Title: Proximity partners of kinase-dead RAF1 K375M-TurboID versus GFP-TurboID in serum-starved human cells

The K375M mutation removes the ATP-binding lysine of RAF1 and abolishes its kinase activity. Human cultured cells expressing this mutant fused to TurboID under doxycycline control were serum-starved for 20 hours, pulsed with biotin, and biotinylated proteins were isolated on streptavidin. A GFP-TurboID line under the same conditions serves as the background control.

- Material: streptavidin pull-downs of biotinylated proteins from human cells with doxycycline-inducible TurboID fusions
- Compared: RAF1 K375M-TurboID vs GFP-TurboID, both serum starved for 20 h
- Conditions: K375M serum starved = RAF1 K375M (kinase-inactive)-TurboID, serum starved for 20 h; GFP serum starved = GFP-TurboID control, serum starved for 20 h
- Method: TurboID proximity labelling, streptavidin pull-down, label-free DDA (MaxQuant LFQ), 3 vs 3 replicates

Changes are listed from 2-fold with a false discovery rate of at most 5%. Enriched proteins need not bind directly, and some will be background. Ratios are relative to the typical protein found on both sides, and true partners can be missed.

Of 2496 proteins tested, 60 were enriched.

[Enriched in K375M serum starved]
gene_name,protein_name,factor,q
AIP,AH receptor-interacting protein,32-fold,0.0001
CDC37,Hsp90 co-chaperone Cdc37,16-fold,0.0001
TTC4,Tetratricopeptide repeat protein 4,16-fold,0.0001
RAF1,RAF proto-oncogene serine/threonine-protein kinase,13-fold,0.0001
PPID,Peptidyl-prolyl cis-trans isomerase D,10-fold,0.001
MRPS35,Small ribosomal subunit protein mS35,9.3-fold,0.008
MRPS10,Small ribosomal subunit protein uS10m,8.5-fold,0.004
PTCD3,Small ribosomal subunit protein mS39,8.4-fold,0.009
RPAP3,RNA polymerase II-associated protein 3,7.2-fold,0.0003
SUGT1,Protein SGT1 homolog,7.2-fold,0.008
SPAG1,Sperm-associated antigen 1,7.1-fold,0.001
MRPS31,Small ribosomal subunit protein mS31,7.1-fold,0.01
TTC1,Tetratricopeptide repeat protein 1,7-fold,0.002
MRPS26,Small ribosomal subunit protein mS26,6.9-fold,0.03
FKBP4,Peptidyl-prolyl cis-trans isomerase FKBP4,6.7-fold,0.001
MRPS23,Small ribosomal subunit protein mS23,6.7-fold,0.02
PIH1D1,PIH1 domain-containing protein 1,6.6-fold,0.003
MRPS18B,Small ribosomal subunit protein mS40,6.4-fold,0.008
MRPS27,Small ribosomal subunit protein mS27,6.3-fold,0.006
MRPS6,Small ribosomal subunit protein bS6m,6.3-fold,0.03
URI1,Unconventional prefoldin RPB5 interactor 1,6.2-fold,0.001
MRPS25,Small ribosomal subunit protein mS25,5.8-fold,0.01
MRPS34,Small ribosomal subunit protein mS34,5.7-fold,0.02
PTGES3,Prostaglandin E synthase 3,5.7-fold,0.0007
NUDC,Nuclear migration protein nudC,5.3-fold,0.003
MRPS16,Small ribosomal subunit protein bS16m,5.2-fold,0.03
GLMN,Glomulin,5.1-fold,0.03
MRPS22,Small ribosomal subunit protein mS22,5-fold,0.02
DAP3,Small ribosomal subunit protein mS29,4.8-fold,0.02
DNAAF10,Dynein axonemal assembly factor 10,4.7-fold,0.002
MRPS7,Small ribosomal subunit protein uS7m,4.7-fold,0.03
PFAS,Phosphoribosylformylglycinamidine synthase,4.4-fold,0.002
HSPE1,"10 kDa heat shock protein, mitochondrial",4.1-fold,0.02
TTC12,Tetratricopeptide repeat protein 12,4.1-fold,0.02
CACYBP,Calcyclin-binding protein,4.1-fold,0.01
RADX,RPA-related protein RADX,3.9-fold,0.002
MRPS9,Small ribosomal subunit protein uS9m,3.8-fold,0.03
IRS4,Insulin receptor substrate 4,3.7-fold,0.05
ASDURF,ASNSD1 upstream open reading frame protein,3.6-fold,0.02
MRPS17,Small ribosomal subunit protein uS17m,3.6-fold,0.02
PIK3R1,Phosphatidylinositol 3-kinase regulatory subunit alpha,3.5-fold,0.03
ST13/ST13P4/ST13P5,Hsc70-interacting protein,3.4-fold,0.003
HSP90AA1,Heat shock protein HSP 90-alpha,3.3-fold,0.002
GPN1,GPN-loop GTPase 1,3.3-fold,0.03
FTSJ1,tRNA (cytidine(32)/guanosine(34)-2'-O)-methyltransferase,3.3-fold,0.03
MRPS2,Small ribosomal subunit protein uS2m,3.1-fold,0.05
WDR6,tRNA (34-2'-O)-methyltransferase regulator WDR6,3-fold,0.03
PDRG1,p53 and DNA damage-regulated protein 1,2.9-fold,0.03
ARMCX5,Armadillo repeat-containing X-linked protein 5,2.7-fold,0.04
STIP1,Stress-induced-phosphoprotein 1,2.6-fold,0.006
NISCH,Nischarin,2.5-fold,0.02
UNC45A,Protein unc-45 homolog A,2.3-fold,0.01
YWHAZ,14-3-3 protein zeta/delta,2.3-fold,0.03
YWHAB,14-3-3 protein beta/alpha,2.3-fold,0.01
POLR3B,DNA-directed RNA polymerase III subunit RPC2,2.2-fold,0.03
DDB1,DNA damage-binding protein 1,2.1-fold,0.04
MAP2K1,Dual specificity mitogen-activated protein kinase kinase 1,2.1-fold,0.04
YWHAE,14-3-3 protein epsilon,2.1-fold,0.03
MTR,Methionine synthase,2-fold,0.03
HSP90AB1,Heat shock protein HSP 90-beta,2-fold,0.02

HSP90 and its co-chaperones dominate: AIP, CDC37, TTC4, PPID, FKBP4, STIP1 and HSP90-alpha itself, together with R2TP-associated RPAP3, PIH1D1 and URI1. Many mitochondrial small ribosomal subunit proteins are also enriched, while MEK1 appears only weakly.